## Timm44 (Mitochondrial import inner membrane translocase subunit TIM44) in Mus musculus [O35857] (entries 1 to 222 of 445)

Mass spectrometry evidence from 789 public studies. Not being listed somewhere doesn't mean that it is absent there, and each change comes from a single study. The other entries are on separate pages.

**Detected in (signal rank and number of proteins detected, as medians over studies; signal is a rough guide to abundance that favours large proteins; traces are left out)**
NSC-34 cells	rank 130 of 6300 (1 study)
pancreatic cancer cells	rank 150 of 7100 (1 study)
mini-oocytes	rank 170 of 6000 (1 study)
diaphragm	rank 300 of 6100 (1 study)
MH22a cells	rank 340 of 6300 (1 study)
sperm	rank 310 of 4200 (3 studies, 250 to 490)
colon epithelium (Mus musculus with Citrobacter rodentium)	rank 420 of 6300 (1 study)
monocytic MDSCs	rank 230 of 1900 (1 study)
brown adipose tissue	rank 390 of 3800 (12 studies, middle half 320 to 400)
kidney tubules	rank 520 of 6100 (2 studies, 500 to 550)
Pfa1 embryonic fibroblasts	rank 370 of 2800 (1 study)
left ventricle	rank 500 of 4700 (6 studies, 320 to 600)
cultured hippocampal neurons	rank 500 of 4400 (1 study)
right ventricle	rank 520 of 4800 (4 studies, 440 to 550)
skeletal muscle fibers	rank 330 of 1800 (1 study)
heart infarct border zone	rank 430 of 2900 (1 study)
N9 microglia	rank 650 of 6300 (1 study)
left atrium	rank 600 of 5300 (2 studies, 590 to 610)
hepatoma cells	rank 770 of 8600 (1 study)
cardiomyocytes	rank 370 of 1800 (3 studies, 170 to 410)
full-grown oocytes	rank 490 of 3200 (2 studies, 270 to 720)
heart left ventricle	rank 470 of 2900 (7 studies, 230 to 510)
muscle	rank 540 of 3500 (2 studies, 460 to 620)
gastric epithelial cells	rank 600 of 4400 (1 study)
late 2-cell embryo	rank 660 of 5200 (2 studies, 660 to 670)
right atrium	rank 690 of 5500 (2 studies, 620 to 750)
Th2 cells	rank 800 of 7200 (2 studies, 130 to 1500)
heart	rank 560 of 3400 (36 studies, middle half 420 to 700)
lymph node T cells	rank 800 of 7000 (1 study)
LM3 cells	rank 750 of 5800 (1 study)
late 1-cell embryo	rank 730 of 5200 (2 studies, 720 to 730)
B16 cells	rank 760 of 5600 (1 study)
MII oocytes	rank 630 of 3800 (4 studies, 410 to 820)
thalamus	rank 960 of 8800 (1 study)
tibialis anterior muscle	rank 520 of 2500 (2 studies, 250 to 790)
2-cell embryo	rank 460 of 1800 (2 studies, 430 to 500)
Y1 cells	rank 630 of 3400 (1 study)
embryo head	rank 940 of 7400 (1 study)
oocytes and preimplantation embryos	rank 570 of 2600 (1 study)
colon epithelial cells	rank 770 of 4700 (5 studies, 470 to 1500)
cardiac outflow tract	rank 900 of 6200 (1 study)
IMG microglial cells	rank 1000 of 7700 (2 studies, 750 to 1300)
Neuro-2a cells	rank 840 of 5200 (4 studies, 590 to 920)
8-cell embryo	rank 510 of 1900 (4 studies, 430 to 660)
muscle satellite cells	rank 600 of 2700 (1 study)
4-cell embryo	rank 480 of 1700 (4 studies, 450 to 620)
lung fibroblasts	rank 990 of 7100 (1 study)
spermatocytes	rank 980 of 7000 (1 study)
activated splenocytes	rank 840 of 5000 (1 study)
spermatogonia	rank 910 of 5900 (2 studies, 800 to 1000)
LLC cells	rank 880 of 5500 (1 study)
blastocyst	rank 770 of 4200 (5 studies, 530 to 1400)
blood progenitor cells	rank 1100 of 8300 (1 study)
1-cell embryo	rank 540 of 2000 (2 studies, 500 to 570)
E0771 cells	rank 930 of 6000 (1 study)
KP-1 cells	rank 740 of 3600 (1 study)
activated CD4+ T cells	rank 830 of 4600 (2 studies, 620 to 1000)
soleus muscle	rank 800 of 4200 (7 studies, 520 to 1200)
oocytes	rank 550 of 2000 (9 studies, middle half 290 to 720)
cerebral microvessels	rank 590 of 2300 (1 study)
germinal vesicle oocytes	rank 760 of 3800 (2 studies, 550 to 970)
B16-F10 cells	rank 1100 of 7400 (1 study)
T cells	rank 970 of 6100 (3 studies, 960 to 2000)
adipose tissue	rank 1000 of 6500 (1 study)
neural retina	rank 980 of 6200 (2 studies, 650 to 1300)
small intestine epithelium	rank 820 of 4200 (2 studies, 720 to 920)
muscle-tendon junction	rank 730 of 3400 (1 study)
cortical astrocytes	rank 1000 of 6500 (1 study)
forebrain	rank 1100 of 7600 (1 study)
iKras PDAC cells	rank 930 of 5100 (1 study)
Th17 cells	rank 880 of 4600 (2 studies, 640 to 1100)
Purkinje cells	rank 680 of 2600 (1 study)
MutuDC cells	rank 1100 of 6400 (1 study)
brainstem	rank 940 of 5000 (2 studies, 170 to 1700)
fibroblasts	rank 1100 of 6400 (2 studies, 840 to 1300)
embryo	rank 980 of 5400 (2 studies, 620 to 1300)
spinal cord neural stem cells	rank 1000 of 5400 (1 study)
metaphase II oocytes	rank 560 of 1600 (1 study)
intestinal epithelial cells	rank 1200 of 7300 (1 study)
kidney medullary cells	rank 920 of 4200 (1 study)
primary hepatocytes	rank 990 of 4900 (2 studies, 800 to 1200)
RIL-175 cells	rank 620 of 1900 (1 study)
hepatocytes	rank 900 of 3900 (5 studies, 580 to 1400)
activated B cells	rank 1300 of 7800 (2 studies, 1000 to 1500)
primary myoblasts	rank 1000 of 5000 (2 studies, 760 to 1300)
J774A.1 cells	rank 1100 of 5900 (1 study)
hematopoietic stem cells	rank 1000 of 5100 (2 studies, 870 to 1200)
spinal cord macrophages	rank 1400 of 8400 (1 study)
KPK cells	rank 900 of 3700 (1 study)
round spermatids	rank 1200 of 6100 (2 studies, 880 to 1500)
mixed forebrain culture	rank 860 of 3300 (1 study)
spleen B cells	rank 1200 of 5900 (2 studies, 1000 to 1300)
medial prefrontal cortex	rank 730 of 2400 (1 study)
osteoclasts	rank 880 of 3400 (1 study)
BV-2 cells	rank 1200 of 6000 (5 studies, 630 to 1500)
frontal cortex	rank 1100 of 5400 (2 studies, 1000 to 1200)
morula	rank 610 of 1600 (3 studies, 420 to 660)
ML-1 cells	rank 1300 of 7000 (1 study)
podocytes	rank 1100 of 5500 (2 studies, 1000 to 1200)
tendon	rank 930 of 3600 (1 study)
reprogrammed hepatocytes	rank 960 of 3800 (1 study)
pluripotent stem cells	rank 1300 of 7000 (1 study)
immortalized macrophages	rank 1100 of 4900 (1 study)
kidney	rank 1100 of 4800 (28 studies, middle half 840 to 1400)
EpH4 cells	rank 660 of 1800 (1 study)
liver	rank 1100 of 4800 (90 studies, middle half 840 to 1300)
B cells	rank 1200 of 6000 (3 studies, 780 to 1700)
alveolar type 2 cells	rank 970 of 3700 (1 study)
type II pneumocytes	rank 640 of 1600 (1 study)
CD8+ T cells	rank 1300 of 6500 (15 studies, middle half 930 to 1800)
glomeruli	rank 1600 of 9700 (1 study)
thymus	rank 1400 of 7800 (3 studies, 950 to 1700)
Pfa1 cells	rank 1000 of 4100 (1 study)
hematopoietic progenitor cells	rank 1300 of 6600 (1 study)
naive CD4+ T cells	rank 960 of 3500 (4 studies, 710 to 1700)
bEnd.3 cells	rank 1200 of 5300 (2 studies, 1100 to 1300)
anterior presomitic mesoderm	rank 1400 of 7500 (1 study)
Ba/F3 cells	rank 1200 of 4900 (3 studies, 1100 to 1300)
somites	rank 1400 of 7500 (1 study)
intestinal organoids	rank 1100 of 4600 (3 studies, 300 to 1400)
posterior presomitic mesoderm	rank 1400 of 7400 (1 study)
mesangial cells	rank 1000 of 3500 (1 study)
skeletal muscle	rank 970 of 3300 (15 studies, middle half 620 to 1400)
hypothalamus	rank 1300 of 6000 (7 studies, 1000 to 2600)
cortex	rank 1300 of 5400 (2 studies, 1000 to 1500)
retinal progenitor cells	rank 1200 of 4700 (1 study)
primary neurons	rank 1700 of 9200 (1 study)
NIH-3T3 cells	rank 1200 of 4900 (7 studies, 600 to 2100)
BMA3.1A7 cells	rank 1300 of 5500 (1 study)
femur	rank 1400 of 6200 (1 study)
spinal cord stem cell cultures	rank 1200 of 4900 (1 study)
prefrontal cortex	rank 1300 of 5600 (4 studies, 960 to 1600)
dorsal root ganglion	rank 1600 of 7900 (3 studies, 1500 to 2000)
submandibular gland	rank 1100 of 3900 (1 study)
pancreatic cancer organoids	rank 1300 of 5100 (1 study)
glomerulus	rank 1300 of 5100 (4 studies, 750 to 3600)
CD4+ T cells	rank 1500 of 6600 (8 studies, middle half 1300 to 1600)
renal proximal tubule cells	rank 820 of 2000 (1 study)
colon (Mus musculus with Citrobacter rodentium)	rank 1200 of 4700 (1 study)
testis	rank 1300 of 5200 (9 studies, middle half 1000 to 1400)
head	rank 1400 of 5800 (1 study)
rectus femoris muscle	rank 940 of 2700 (1 study)
cortical cultures (Mus musculus with Human alphaherpesvirus 1)	rank 1200 of 4100 (1 study)
ventral tegmental area	rank 1100 of 3200 (1 study)
hippocampal neurons	rank 1600 of 7300 (2 studies, 1100 to 2100)
pelvis	rank 1500 of 6100 (1 study)
cytotoxic T cells	rank 1500 of 6600 (5 studies, 1400 to 1700)
RAW264.7 cells	rank 1300 of 5100 (4 studies, 1000 to 1500)
mIMCD-3 cells	rank 1300 of 5100 (2 studies, 1000 to 1600)
spleen	rank 1500 of 6300 (12 studies, middle half 1200 to 1900)
large intestine	rank 1600 of 7300 (1 study)
splenic red pulp macrophages	rank 1500 of 6400 (1 study)
retina	rank 1100 of 3100 (15 studies, middle half 730 to 1200)
embryonic stem cells	rank 1300 of 4900 (26 studies, middle half 1100 to 1700)
tenocytes	rank 1500 of 6200 (1 study)
small cell lung cancer cells	rank 1500 of 5700 (1 study)
lung adenocarcinoma cells	rank 1400 of 5500 (1 study)
ileum	rank 1200 of 3800 (2 studies, 910 to 1500)
preCFU-E bone marrow progenitors	rank 1300 of 4400 (1 study)
MEF cells	rank 1400 of 5100 (1 study)
proximal colon	rank 1500 of 5900 (1 study)
corpus callosum	rank 1400 of 5100 (2 studies)
distal colon	rank 1500 of 6000 (1 study)
immortalized bone marrow-derived macrophages	rank 1400 of 4800 (4 studies, 1100 to 2400)
striatum	rank 1500 of 5700 (7 studies, 990 to 2000)
thoracic aorta	rank 1800 of 7900 (1 study)
Hoxb8-FL cells	rank 1000 of 2600 (1 study)
gonadal adipose tissue	rank 1600 of 6400 (1 study)
forearm bone	rank 1600 of 6400 (1 study)
glomerular endothelial cells	rank 1300 of 4000 (1 study)
pancreatic epithelial cells	rank 1500 of 5400 (1 study)
leukemia stem cells	rank 1600 of 6100 (2 studies)
lineage-negative bone marrow cells	rank 1300 of 4000 (1 study)
ovary	rank 1700 of 6900 (2 studies, 1100 to 2300)
peritoneal exudate cells	rank 1400 of 4700 (1 study)
GT1-7 cells	rank 1200 of 3700 (1 study)
brain	rank 1400 of 5000 (43 studies, middle half 1000 to 1800)
cortical cultures	rank 1300 of 4200 (1 study)
pre-B cells	rank 1100 of 3100 (1 study)
AML cells	rank 1500 of 5600 (1 study)
bone marrow-derived dendritic cells	rank 1100 of 2900 (2 studies, 920 to 1300)
gastruloids	rank 1500 of 5000 (1 study)
pancreas	rank 1700 of 7000 (3 studies, 1300 to 1800)
bone marrow-derived dendritic cells (Mus musculus with Murine coronavirus)	rank 1000 of 2600 (1 study)
kidney glomerulus	rank 1900 of 8800 (1 study)
hippocampus	rank 1400 of 4300 (41 studies, middle half 1100 to 1800)
brain endothelial cells	rank 1400 of 4300 (5 studies, 950 to 1500)
preMegE bone marrow progenitors	rank 1400 of 4200 (1 study)
jejunum	rank 1500 of 5400 (3 studies, 1200 to 3300)
C2C12 cells	rank 1600 of 6100 (2 studies, 1400 to 1900)
natural killer cells	rank 1400 of 4600 (2 studies)
CLU177 cells	rank 1400 of 4100 (1 study)
colon enterocytes	rank 820 of 1500 (1 study)
olfactory bulb	rank 1500 of 4800 (2 studies, 1300 to 1600)
naive CD8+ T cells	rank 1500 of 4700 (2 studies, 1000 to 1900)
skin fibroblasts	rank 1600 of 5400 (1 study)
spinal cord	rank 1200 of 3300 (4 studies, 1100 to 1800)
cerebral cortex	rank 1500 of 4800 (14 studies, middle half 1200 to 1800)
MPC3 cells	rank 1100 of 2500 (1 study)
quadriceps muscle	rank 1200 of 3100 (3 studies, 600 to 2000)
preosteoclasts	rank 1600 of 5600 (1 study)
nucleus accumbens	rank 930 of 1900 (3 studies, 860 to 1200)
bone marrow pro/pre-B cells	rank 1400 of 4200 (1 study)
colon absorptive progenitor cells	rank 880 of 1600 (1 study)
Hoxb8-derived macrophages	rank 1600 of 5100 (2 studies, 1300 to 1900)
peritoneal macrophages	rank 1800 of 6800 (1 study)
gonadal white adipocytes	rank 1900 of 7600 (1 study)
pancreatic islets	rank 1900 of 7200 (4 studies, 1200 to 2300)
dentate gyrus	rank 1500 of 4700 (1 study)
Hoxb8 progenitor cells	rank 1500 of 4800 (1 study)
macrophages	rank 1600 of 5500 (2 studies, 1500 to 1800)
cerebellum	rank 1500 of 4500 (10 studies, middle half 1100 to 2000)
granulosa cells	rank 1300 of 3200 (1 study)
peritoneal mast cells	rank 1500 of 4700 (1 study)
epididymal white adipose tissue	rank 1700 of 5500 (4 studies, 630 to 3100)
gastrocnemius muscle	rank 1400 of 3800 (4 studies, 890 to 1600)
aorta	rank 1500 of 4400 (3 studies, 1400 to 1700)
MIN6 cells	rank 1700 of 5600 (2 studies, 1000 to 2400)
CT26 cells	rank 1000 of 2100 (1 study)
small intestine	rank 1800 of 6000 (2 studies, 1300 to 2200)
cortical neurons	rank 1700 of 5500 (7 studies, 1000 to 2400)
subcutaneous adipose tissue	rank 1800 of 6200 (2 studies, 1300 to 2300)